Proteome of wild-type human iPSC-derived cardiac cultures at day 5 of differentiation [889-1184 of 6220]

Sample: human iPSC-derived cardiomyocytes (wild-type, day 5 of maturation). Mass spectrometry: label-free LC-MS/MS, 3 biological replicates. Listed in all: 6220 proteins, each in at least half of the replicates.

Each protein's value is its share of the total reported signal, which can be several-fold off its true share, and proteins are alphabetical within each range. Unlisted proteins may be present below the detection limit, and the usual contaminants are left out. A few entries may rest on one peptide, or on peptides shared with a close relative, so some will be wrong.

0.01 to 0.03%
symbol	name
A0A590UK80	Lethal(3)malignant brain tumor-like protein 1
AASS	Alpha-aminoadipic semialdehyde synthase, mitochondrial
ACP1	Low molecular weight phosphotyrosine protein phosphatase
ACSL3	Long-chain-fatty-acid--CoA ligase 3
ACTBL2	Beta-actin-like protein 2
ADD3	Gamma-adducin
ADGRV1	Adhesion G-protein-coupled receptor V1
AFG3L2	Mitochondrial inner membrane m-AAA protease component AFG3L2
AHCYL1	S-adenosylhomocysteine hydrolase-like protein 1
AIFM1	Apoptosis-inducing factor 1, mitochondrial
AK1	Adenylate kinase isoenzyme 1
ANP32E	Acidic leucine-rich nuclear phosphoprotein 32 family member E
AP2A1	AP-2 complex subunit alpha-1
AP3B1	AP-3 complex subunit beta-1
APOE	Apolipoprotein E
ARHGAP1	Rho GTPase-activating protein 1
ARL3	ADP-ribosylation factor-like protein 3
ATP1B3	Sodium/potassium-transporting ATPase subunit beta-3
ATP2A2	Sarcoplasmic/endoplasmic reticulum calcium ATPase 2
ATP6V0A1	V-type proton ATPase subunit a
ATXN2L	Ataxin-2-like protein
BAG2	BAG family molecular chaperone regulator 2
BAG6	BCL2-associated athanogene 6
BLVRA	Biliverdin reductase A
BSG	Basigin
C11orf54	Ester hydrolase C11orf54
CA2	Carbonic anhydrase 2
CARS1	Cysteinyl-tRNA synthetase
CCAR1	Cell division cycle and apoptosis regulator protein 1
CDK5RAP3	CDK5 regulatory subunit-associated protein 3
CEBPZ	CCAAT/enhancer-binding protein zeta
CMAS	N-acylneuraminate cytidylyltransferase
COPS2	COP9 signalosome complex subunit 2
COPS6	COP9 signalosome complex subunit 6
COTL1	Coactosin-like protein
CPNE1	Copine-1
CPNE3	Copine-3
CPVL	Probable serine carboxypeptidase CPVL
CRABP1	Cellular retinoic acid-binding protein 1
CSNK2B	Casein kinase II subunit beta
CTNND1	Catenin delta-1
CTPS1	CTP synthase 1
CTSV	Cathepsin L2
CYRIB	CYFIP-related Rac1 interactor B
DCTN6	Dynactin subunit 6
DDX18	ATP-dependent RNA helicase DDX18
DDX21	Nucleolar RNA helicase 2
DDX39A	ATP-dependent RNA helicase DDX39A
DDX56	Probable ATP-dependent RNA helicase DDX56
DNAJC10	DnaJ homolog subfamily C member 10
DNAJC9	DnaJ homolog subfamily C member 9
DNMT3A	DNA (cytosine-5-)-methyltransferase
DYNLRB1	Dynein light chain roadblock-type 1
EEF1A2	Elongation factor 1-alpha 2
EHD1	EH domain-containing protein 1
EHD3	EH domain-containing protein 3
EIF2S3	Eukaryotic translation initiation factor 2 subunit 3
EIF3E	Eukaryotic translation initiation factor 3 subunit E
EIF3J	Eukaryotic translation initiation factor 3 subunit J
EIF4B	Eukaryotic translation initiation factor 4B
EIF4E	Eukaryotic translation initiation factor 4E
EIF5	Eukaryotic translation initiation factor 5
EML4	Echinoderm microtubule-associated protein-like 4
EPB41L2	Band 4.1-like protein 2
EPHX1	Epoxide hydrolase 1
EXOSC10	Exosome complex component 10
F11R	Junctional adhesion molecule A
FADS2	Acyl-CoA 6-desaturase
FAM98B	Protein FAM98B
FARP1	FERM, ARHGEF and pleckstrin domain-containing protein 1
FARSA	Phenylalanine--tRNA ligase
FBL	rRNA 2'-O-methyltransferase fibrillarin
FTH1	Ferritin
FTO	Alpha-ketoglutarate-dependent dioxygenase FTO
GCDH	Glutaryl-CoA dehydrogenase, mitochondrial
GGCT	Gamma-glutamylcyclotransferase
GLRX5	Glutaredoxin-related protein 5, mitochondrial
GLS	Glutaminase
GMPR2	GMP reductase
GOT1	Aspartate aminotransferase, cytoplasmic
GRSF1	G-rich sequence factor 1
GSTZ1	Maleylacetoacetate isomerase
HADH	Hydroxyacyl-coenzyme A dehydrogenase, mitochondrial
HK1	Hexokinase-1
IARS2	Isoleucine--tRNA ligase, mitochondrial
ILKAP	Integrin-linked kinase-associated serine/threonine phosphatase 2C
ILVBL	2-hydroxyacyl-CoA lyase 2
ISY1	Pre-mRNA-splicing factor ISY1 homolog
KDM1A	Lysine-specific histone demethylase
LAMB1	Laminin subunit beta-1
LIMD2	LIM domain-containing protein 2
LMNA	Prelamin-A/C
LONP1	Lon protease homolog, mitochondrial
LSM1	U6 snRNA-associated Sm-like protein LSm1
LUZP1	Leucine zipper protein 1
MACF1	Microtubule-actin cross-linking factor 1, isoforms 1/2/3/5
MEN1	Menin
MIX23	Coiled-coil domain-containing protein 58
MRE11	Double-strand break repair protein MRE11
MRPL1	Large ribosomal subunit protein uL1m
MRPS7	28S ribosomal protein S7, mitochondrial
MTAP	S-methyl-5'-thioadenosine phosphorylase
MTCH2	Mitochondrial carrier homolog 2
MYBBP1A	Myb-binding protein 1A
NAA10	N-alpha-acetyltransferase 10
NAGA	Alpha-N-acetylgalactosaminidase
NCSTN	Nicastrin
NDUFAB1	Acyl carrier protein
NDUFV1	NADH dehydrogenase [ubiquinone] flavoprotein 1, mitochondrial
NEK9	Serine/threonine-protein kinase Nek9
NHP2	H/ACA ribonucleoprotein complex subunit 2
NIP7	60S ribosome subunit biogenesis protein NIP7 homolog
NOMO2	BOS complex subunit NOMO2
NRAS	GTPase NRas
NT5C	5'(3')-deoxyribonucleotidase, cytosolic type
NUCB1	Nucleobindin-1
NUCB2	Nucleobindin-2
NUDCD1	NudC domain-containing protein 1
NUDCD2	NudC domain-containing protein 2
NUDT5	ADP-sugar pyrophosphatase
NUP214	Nuclear pore complex protein Nup214
NUP93	Nuclear pore complex protein Nup93
P4HA1	Prolyl 4-hydroxylase subunit alpha-1
PAFAH1B1	Platelet-activating factor acetylhydrolase IB subunit beta
PAPOLA	Poly(A) polymerase alpha
PBRM1	Protein polybromo-1
PCK2	Phosphoenolpyruvate carboxykinase [GTP], mitochondrial
PEPD	Xaa-Pro dipeptidase
PES1	Pescadillo homolog
PFDN1	Prefoldin subunit 1
PFDN2	Prefoldin subunit 2
PFDN4	Prefoldin subunit 4
PFKM	ATP-dependent 6-phosphofructokinase, muscle type
PGAM5	Serine/threonine-protein phosphatase PGAM5, mitochondrial
PGLS	6-phosphogluconolactonase
PLOD2	Procollagen-lysine,2-oxoglutarate 5-dioxygenase 2
POLR2B	DNA-directed RNA polymerase subunit beta
PPA2	Inorganic pyrophosphatase 2, mitochondrial
PPP1CA	Serine/threonine-protein phosphatase PP1-alpha catalytic subunit
PPP1R14B	Protein phosphatase 1 regulatory subunit 14B
PPP4C	Serine/threonine-protein phosphatase 4 catalytic subunit
PSMB7	Proteasome subunit beta type-7
PSMD14	26S proteasome non-ATPase regulatory subunit 14
PTPN11	Tyrosine-protein phosphatase non-receptor type 11
PUM1	Pumilio homolog 1
PYCR1	Pyrroline-5-carboxylate reductase 1, mitochondrial
PYGL	Alpha-1,4 glucan phosphorylase
QDPR	Dihydropteridine reductase
RAB5A	Ras-related protein Rab-5A
RAD23B	UV excision repair protein RAD23 homolog B
RAD50	DNA repair protein RAD50
RANGAP1	Ran GTPase-activating protein 1
RARS1	Arginine--tRNA ligase, cytoplasmic
RBM25	RNA-binding protein 25
RBP1	Retinol binding protein 1, cellular
RECQL	ATP-dependent DNA helicase Q1
RFC5	Replication factor C subunit 5
RNPEP	Aminopeptidase B
RPA2	Replication protein A 32 kDa subunit
RPL24	Large ribosomal subunit protein eL24
RPL37A	Large ribosomal subunit protein eL43
RPRD1B	Regulation of nuclear pre-mRNA domain-containing protein 1B
RPS14	40S ribosomal protein S14
SAFB	Scaffold attachment factor B1
SEC11A	Signal peptidase complex catalytic subunit SEC11
SEC13	GATOR complex protein SEC13
SEPTIN8	Septin-8
SF1	Splicing factor 1
SKIC8	Superkiller complex protein 8
SLC25A24	Mitochondrial adenyl nucleotide antiporter SLC25A24
SMARCAD1	SWI/SNF-related matrix-associated actin-dependent regulator of chromatin subfamily A containing DEAD/H box 1
SMC3	Structural maintenance of chromosomes protein 3
SNX2	Sorting nexin-2
SNX6	Sorting nexin-6
SOD1	Superoxide dismutase [Cu-Zn]
SP3	Transcription factor Sp3
SPC24	Kinetochore protein Spc24
SRP68	Signal recognition particle subunit SRP68
SRPK2	SRSF protein kinase 2
SRRT	Serrate RNA effector molecule homolog
SSBP2	Single-stranded DNA-binding protein 2
STMN1	Stathmin
STT3A	Dolichyl-diphosphooligosaccharide--protein glycosyltransferase subunit STT3A
SUOX	Sulfite oxidase, mitochondrial
TALDO1	Transaldolase
TIAL1	Nucleolysin TIAR
TIMM13	Mitochondrial import inner membrane translocase subunit
TIPRL	TIP41-like protein
TLN2	Talin-2
TMA16	Translation machinery-associated protein 16
TMED7	Transmembrane emp24 domain-containing protein 7
TNNI1	Troponin I, slow skeletal muscle
TOMM40	Mitochondrial import receptor subunit TOM40 homolog
TRA2A	Transformer-2 protein homolog alpha
TRIM65	Tripartite motif-containing protein 65
TSFM	Elongation factor Ts, mitochondrial
TSR2	Pre-rRNA-processing protein TSR2 homolog
TXNRD1	Thioredoxin-disulfide reductase
UBE2E2	Ubiquitin-conjugating enzyme E2 E2
UBTF	Nucleolar transcription factor 1
UBXN1	UBX domain-containing protein 1
USO1	General vesicular transport factor p115
VPS13A	Intermembrane lipid transfer protein VPS13A
WBP11	WW domain-binding protein 11
WDR18	WD repeat-containing protein 18
WDR3	WD repeat-containing protein 3
ZMYND8	Protein kinase C-binding protein 1

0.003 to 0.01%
gene name	description
ABCB7	ATP-binding cassette sub-family B member 7, mitochondrial
ACAA2	3-ketoacyl-CoA thiolase, mitochondrial
ACADM	Medium-chain specific acyl-CoA dehydrogenase, mitochondrial
ACADVL	Very long-chain specific acyl-CoA dehydrogenase, mitochondrial
AFDN	Afadin
AGPS	Alkyldihydroxyacetonephosphate synthase, peroxisomal
ARIH2	E3 ubiquitin-protein ligase ARIH2
ARPC5L	Actin-related protein 2/3 complex subunit 5-like protein
ATG3	Ubiquitin-like-conjugating enzyme ATG3
ATP6V1D	V-type proton ATPase subunit D
BAZ1B	Tyrosine-protein kinase BAZ1B
CARM1	Histone-arginine methyltransferase CARM1
CDC37	Hsp90 co-chaperone Cdc37
CNOT9	CCR4-NOT transcription complex subunit 9
COPG1	Coatomer subunit gamma-1
CSTB	Cystatin-B
CSTF3	Cleavage stimulation factor subunit 3
CYB5B	Cytochrome b5 type B
DDT	D-dopachrome decarboxylase
DHCR24	Delta(24)-sterol reductase
DIAPH1	Protein diaphanous homolog 1
EIF4A2	Eukaryotic initiation factor 4A-II
EIF4E2	Eukaryotic translation initiation factor 4E type 2
ELMOD2	ELMO domain-containing protein 2
EMC7	Endoplasmic reticulum membrane protein complex subunit 7
ENY2	Transcription and mRNA export factor ENY2
ERGIC1	Endoplasmic reticulum-Golgi intermediate compartment protein 1
EXOSC3	Exosome complex component RRP40
FKBP9	Peptidyl-prolyl cis-trans isomerase FKBP9
GNB2	Guanine nucleotide-binding protein G(I)/G(S)/G(T) subunit beta-2
GOPC	Golgi-associated PDZ and coiled-coil motif-containing protein
GPS1	COP9 signalosome complex subunit 1
GRWD1	Glutamate-rich WD repeat-containing protein 1
GTPBP1	GTP-binding protein 1
HNRNPUL1	Heterogeneous nuclear ribonucleoprotein U-like protein 1
HP1BP3	Heterochromatin protein 1-binding protein 3
HSPB2	Heat shock protein beta-2
KIF5B	Kinesin-1 heavy chain
KPNA6	Importin subunit alpha-7
LIG3	DNA ligase 3
LMAN1	Protein ERGIC-53
LSM2	U6 snRNA-associated Sm-like protein LSm2
LSM6	U6 snRNA-associated Sm-like protein LSm6
LZTFL1	Leucine zipper transcription factor-like protein 1
MAP2K1	Dual specificity mitogen-activated protein kinase kinase 1
MAP2K7	Dual specificity mitogen-activated protein kinase kinase 7
MDN1	Midasin
MERTK	Receptor protein-tyrosine kinase
MRPL57	Large ribosomal subunit protein mL63
NAF1	H/ACA ribonucleoprotein complex non-core subunit NAF1
NES	Nestin
NRBP1	Nuclear receptor-binding protein
NUDC	Nuclear migration protein nudC
NUP205	Nuclear pore complex protein Nup205
PCNA	Proliferating cell nuclear antigen
PLD3	5'-3' exonuclease PLD3
POLD1	DNA polymerase
POLR2A	DNA-directed RNA polymerase II subunit RPB1
POLR2I	DNA-directed RNA polymerase II subunit RPB9
POU2F1	POU domain, class 2, transcription factor 1
PPIL3	Peptidyl-prolyl cis-trans isomerase-like 3
PPP1R8	Nuclear inhibitor of protein phosphatase 1
PRCC	Proline-rich protein PRCC
PRMT5	Protein arginine N-methyltransferase 5
PSMB2	Proteasome subunit beta type-2
PSMD12	26S proteasome non-ATPase regulatory subunit 12
PSMD13	26S proteasome non-ATPase regulatory subunit 13
PTPA	Serine/threonine-protein phosphatase 2A activator
RPL36A	60S ribosomal protein L36a
SEC23IP	SEC23-interacting protein
SLC25A4	ADP/ATP translocase 1
SNW1	SNW domain-containing protein 1
SRP72	Signal recognition particle subunit SRP72
SRSF9	Serine/arginine-rich splicing factor 9
SUGT1	Protein SGT1 homolog
SUPT6H	Transcription elongation factor SPT6
TBC1D23	TBC1 domain family member 23
THG1L	Probable tRNA(His) guanylyltransferase
TM9SF4	Transmembrane 9 superfamily member
TRMT1L	tRNA (guanine(27)-N(2))-dimethyltransferase
TTC38	Tetratricopeptide repeat protein 38
TUBB2B	Tubulin beta-2B chain
TXN	Thioredoxin
TXNDC9	Thioredoxin domain-containing protein 9
UBA6	Ubiquitin-like modifier-activating enzyme 6
UBAP2L	Ubiquitin-associated protein 2-like
UMPS	Uridine 5'-monophosphate synthase
USP9X	Ubiquitin carboxyl-terminal hydrolase 9X
WDHD1	WD repeat and HMG-box DNA-binding protein 1